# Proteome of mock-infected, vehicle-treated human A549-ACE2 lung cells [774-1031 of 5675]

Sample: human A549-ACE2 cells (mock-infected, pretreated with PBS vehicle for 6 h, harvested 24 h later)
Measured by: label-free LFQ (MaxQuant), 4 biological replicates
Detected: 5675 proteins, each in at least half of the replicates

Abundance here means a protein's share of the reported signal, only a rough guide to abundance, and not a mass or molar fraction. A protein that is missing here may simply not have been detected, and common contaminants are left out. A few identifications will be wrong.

| gene name | accession | amount (%) |
| --- | --- | --- |
| DHX15 | O43143 | 0.023 |
| OVCA2 | Q8WZ82 | 0.023 |
| AP2B1 | P63010 | 0.023 |
| RAD23B | P54727 | 0.023 |
| PDCD6 | O75340 | 0.023 |
| TXNDC17 | Q9BRA2 | 0.023 |
| NAPA | P54920 | 0.023 |
| SUCLG1 | P53597 | 0.023 |
| TSN | Q15631 | 0.023 |
| SUB1 | P53999 | 0.023 |
| PSMC4 | P43686 | 0.023 |
| CNPY2 | Q9Y2B0 | 0.023 |
| EIF3C/EIF3CL | Q99613 | 0.023 |
| INTS7 | Q9NVH2 | 0.023 |
| ESD | P10768 | 0.023 |
| BCAT2 | O15382 | 0.023 |
| ENO2 | P09104 | 0.023 |
| GCN1 | Q92616 | 0.023 |
| PTRHD1 | Q6GMV3 | 0.023 |
| VDAC3 | Q9Y277 | 0.023 |
| CERS2 | Q96G23 | 0.023 |
| CTSD | P07339 | 0.023 |
| DNAJB1 | P25685 | 0.023 |
| VARS1 | P26640 | 0.023 |
| IPO5 | O00410 | 0.023 |
| SKP1 | P63208 | 0.023 |
| PUF60 | Q9UHX1 | 0.023 |
| EIF2S2 | P20042 | 0.023 |
| GPRC5A | Q8NFJ5 | 0.023 |
| COX5B | P10606 | 0.023 |
| SRXN1 | Q9BYN0 | 0.023 |
| STOM | P27105 | 0.023 |
| ADAM10 | O14672 | 0.023 |
| SRRT | Q9BXP5 | 0.023 |
| GFPT1 | Q06210 | 0.023 |
| ACOT2 | P49753 | 0.023 |
| CCAR1 | Q8IX12 | 0.022 |
| RECQL5 | O94762 | 0.022 |
| MCM7 | P33993 | 0.022 |
| RANBP2 | P49792 | 0.022 |
| MAP2K2 | P36507 | 0.022 |
| DCTN2 | Q13561 | 0.022 |
| BZW1 | Q7L1Q6 | 0.022 |
| GLS | O94925 | 0.022 |
| CDC37 | Q16543 | 0.022 |
| MTCH2 | Q9Y6C9 | 0.022 |
| GNPDA1 | P46926 | 0.022 |
| MGST3 | O14880 | 0.022 |
| PHGDH | O43175 | 0.022 |
| DKC1 | O60832 | 0.022 |
| NOP56 | O00567 | 0.022 |
| DNAJB11 | Q9UBS4 | 0.022 |
| CAPRIN1 | Q14444 | 0.022 |
| PSMD3 | O43242 | 0.022 |
| EIF3M | Q7L2H7 | 0.022 |
| PSAP | P07602 | 0.022 |
| SF3B2 | Q13435 | 0.022 |
| MYO1B | O43795 | 0.022 |
| PSMB6 | P28072 | 0.022 |
| PHPT1 | Q9NRX4 | 0.022 |
| YWHAH | Q04917 | 0.022 |
| SSR4 | P51571 | 0.022 |
| PSMB2 | P49721 | 0.022 |
| MAVS | Q7Z434 | 0.022 |
| COX6B1 | P14854 | 0.022 |
| EIF4E | P06730 | 0.022 |
| APRT | P07741 | 0.022 |
| TARDBP | Q13148 | 0.022 |
| GART | P22102 | 0.022 |
| B2M | P61769 | 0.022 |
| RALY | Q9UKM9 | 0.022 |
| SLC2A1 | P11166 | 0.022 |
| BCLAF1 | Q9NYF8 | 0.022 |
| PIR | O00625 | 0.022 |
| SEPTIN9 | Q9UHD8 | 0.021 |
| FARSB | Q9NSD9 | 0.021 |
| METAP2 | P50579 | 0.021 |
| BCCIP | Q9P287 | 0.021 |
| ARPC3 | O15145 | 0.021 |
| LMNB1 | P20700 | 0.021 |
| SDCBP | O00560 | 0.021 |
| AFG3L2 | Q9Y4W6 | 0.021 |
| PAFAH1B1 | P43034 | 0.021 |
| SCAMP3 | O14828 | 0.021 |
| SERPINB1 | P30740 | 0.021 |
| PSMC5 | P62195 | 0.021 |
| DCTPP1 | Q9H773 | 0.021 |
| PBXIP1 | Q96AQ6 | 0.021 |
| BAG3 | O95817 | 0.021 |
| RRBP1 | Q9P2E9 | 0.021 |
| SRRM2 | Q9UQ35 | 0.021 |
| SF3B4 | Q15427 | 0.021 |
| ME1 | P48163 | 0.021 |
| GLOD4 | Q9HC38 | 0.021 |
| S100A13 | Q99584 | 0.021 |
| FAF2 | Q96CS3 | 0.021 |
| SNRNP200 | O75643 | 0.021 |
| RAP1B/RAP1BL | P61224 | 0.021 |
| RNPEP | Q9H4A4 | 0.021 |
| ITPA | Q9BY32 | 0.021 |
| TOP2A | P11388 | 0.021 |
| ERP44 | Q9BS26 | 0.021 |
| TMA7 | Q9Y2S6 | 0.021 |
| PES1 | O00541 | 0.021 |
| NOP2 | P46087 | 0.021 |
| IST1 | P53990 | 0.021 |
| AIFM1 | O95831 | 0.021 |
| STOML2 | Q9UJZ1 | 0.021 |
| DDX39A | O00148 | 0.021 |
| ENSA | O43768 | 0.021 |
| TRAM1 | Q15629 | 0.021 |
| TRIM16/TRIM16L | O95361 | 0.021 |
| BLVRA | P53004 | 0.021 |
| ATOX1 | O00244 | 0.021 |
| SAR1A | Q9NR31 | 0.021 |
| ABRACL | Q9P1F3 | 0.021 |
| ECH1 | Q13011 | 0.02 |
| IARS2 | Q9NSE4 | 0.02 |
| PPP1CB | P62140 | 0.02 |
| HNRNPUL2 | Q1KMD3 | 0.02 |
| UBE2M | P61081 | 0.02 |
| TK1 | P04183 | 0.02 |
| TNS3 | Q68CZ2 | 0.02 |
| SUCLG2 | Q96I99 | 0.02 |
| NDUFA8 | P51970 | 0.02 |
| ALDH2 | P05091 | 0.02 |
| SPG7 | Q9UQ90 | 0.02 |
| PSMB3 | P49720 | 0.02 |
| CNDP2 | Q96KP4 | 0.02 |
| CPNE3 | O75131 | 0.02 |
| MANF | P55145 | 0.02 |
| MCFD2 | Q8NI22 | 0.02 |
| ERP29 | P30040 | 0.02 |
| CDK1 | P06493 | 0.02 |
| SAE1 | Q9UBE0 | 0.02 |
| AGFG1 | P52594 | 0.02 |
| HEXA | P06865 | 0.02 |
| SSBP1 | Q04837 | 0.02 |
| GNG5 | P63218 | 0.02 |
| YARS1 | P54577 | 0.02 |
| SEC31A | O94979 | 0.02 |
| TRMT112 | Q9UI30 | 0.02 |
| SF3B5 | Q9BWJ5 | 0.02 |
| SAFB2 | Q14151 | 0.02 |
| PSMA4 | P25789 | 0.02 |
| CD99L2 | Q8TCZ2 | 0.02 |
| TMEM97 | Q5BJF2 | 0.02 |
| PITRM1 | Q5JRX3 | 0.02 |
| UQCRFS1/UQCRFS1P1 | P47985 | 0.02 |
| CTNND1 | O60716 | 0.02 |
| FTH1 | P02794 | 0.019 |
| DNAJC9 | Q8WXX5 | 0.019 |
| NDUFB11 | Q9NX14 | 0.019 |
| POLR2A | P24928 | 0.019 |
| MISP | Q8IVT2 | 0.019 |
| RDX | P35241 | 0.019 |
| HLA-A | P04439 | 0.019 |
| HTATSF1 | O43719 | 0.019 |
| COA3 | Q9Y2R0 | 0.019 |
| ATXN2L | Q8WWM7 | 0.019 |
| AHCYL1 | O43865 | 0.019 |
| NIPSNAP1 | Q9BPW8 | 0.019 |
| KNTC1 | P50748 | 0.019 |
| VPS26A | O75436 | 0.019 |
| MCM3 | P25205 | 0.019 |
| ATP6V1A | P38606 | 0.019 |
| H1-0 | P07305 | 0.019 |
| CUX1 | P39880 | 0.019 |
| SPR | P35270 | 0.019 |
| LAMTOR1 | Q6IAA8 | 0.019 |
| INF2 | Q27J81 | 0.019 |
| ACSL3 | O95573 | 0.019 |
| U2AF1 | Q01081 | 0.019 |
| CSNK2B | P67870 | 0.019 |
| SNRPB/SNRPN | P14678 | 0.019 |
| BSG | P35613 | 0.019 |
| DBN1 | Q16643 | 0.019 |
| KIF5B | P33176 | 0.019 |
| ANXA3 | P12429 | 0.019 |
| SUPT16H | Q9Y5B9 | 0.019 |
| CYB5R3 | P00387 | 0.019 |
| JUP | P14923 | 0.019 |
| CSDE1 | O75534 | 0.019 |
| ALCAM | Q13740 | 0.019 |
| CD151 | P48509 | 0.019 |
| NUDT5 | Q9UKK9 | 0.018 |
| TUBB6 | Q9BUF5 | 0.018 |
| RRM1 | P23921 | 0.018 |
| NEDD8 | Q15843 | 0.018 |
| SMAP | O00193 | 0.018 |
| DAZAP1 | Q96EP5 | 0.018 |
| TICAM2/TMED7 | Q86XR7 | 0.018 |
| RUVBL2 | Q9Y230 | 0.018 |
| NDUFB10 | O96000 | 0.018 |
| KDM1A | O60341 | 0.018 |
| DIAPH2 | O60879 | 0.018 |
| GARS1 | P41250 | 0.018 |
| PTPRJ | Q12913 | 0.018 |
| ABCE1 | P61221 | 0.018 |
| KPNA1 | P52294 | 0.018 |
| TOMM70 | O94826 | 0.018 |
| ATP5F1C | P36542 | 0.018 |
| TECR | Q9NZ01 | 0.018 |
| SOD2 | P04179 | 0.018 |
| MT-CO2 | P00403 | 0.018 |
| PSME2 | Q9UL46 | 0.018 |
| UTP4 | Q969X6 | 0.018 |
| NUP93 | Q8N1F7 | 0.018 |
| NPM3 | O75607 | 0.018 |
| HM13 | Q8TCT9 | 0.018 |
| KPNA4 | O00629 | 0.018 |
| DAB2 | P98082 | 0.018 |
| EGFR | P00533 | 0.018 |
| TLN2 | Q9Y4G6 | 0.018 |
| PSMD12 | O00232 | 0.018 |
| PPIL1 | Q9Y3C6 | 0.018 |
| EHD2 | Q9NZN4 | 0.018 |
| ANXA11 | P50995 | 0.018 |
| PGLS | O95336 | 0.018 |
| LPP | Q93052 | 0.018 |
| FUBP3 | Q96I24 | 0.018 |
| XRN2 | Q9H0D6 | 0.018 |
| PSME3IP1 | Q9GZU8 | 0.018 |
| PSMD10 | O75832 | 0.018 |
| RBM4 | Q9BWF3 | 0.018 |
| SIPA1L3 | O60292 | 0.018 |
| GOT1 | P17174 | 0.017 |
| RAB2A | P61019 | 0.017 |
| VBP1 | P61758 | 0.017 |
| BOP1 | Q14137 | 0.017 |
| TM9SF3 | Q9HD45 | 0.017 |
| PEPD | P12955 | 0.017 |
| METAP1 | P53582 | 0.017 |
| CDV3 | Q9UKY7 | 0.017 |
| DNPH1 | O43598 | 0.017 |
| PSMF1 | Q92530 | 0.017 |
| MRPL12 | P52815 | 0.017 |
| GTF2I | P78347 | 0.017 |
| TOMM40 | O96008 | 0.017 |
| EWSR1 | Q01844 | 0.017 |
| GRPEL1 | Q9HAV7 | 0.017 |
| LRRFIP1 | Q32MZ4 | 0.017 |
| FAM50A | Q14320 | 0.017 |
| FMC1/LUC7L2 | Q96HJ9 | 0.017 |
| TGM2 | P21980 | 0.017 |
| MCTS1 | Q9ULC4 | 0.017 |
| DDB1 | Q16531 | 0.017 |
| CPSF6 | Q16630 | 0.017 |
| SARS1 | P49591 | 0.017 |
| GNB2 | P62879 | 0.017 |
| NDUFS3 | O75489 | 0.017 |
| MTHFD2 | P13995 | 0.017 |
| SGMS2 | Q8NHU3 | 0.017 |
| RPA3 | P35244 | 0.017 |
| RAB11FIP1 | Q6WKZ4 | 0.017 |
| HDHD5 | Q9BXW7 | 0.017 |
| VAPB | O95292 | 0.017 |
| MAP1LC3B/MAP1LC3B2 | Q9GZQ8 | 0.017 |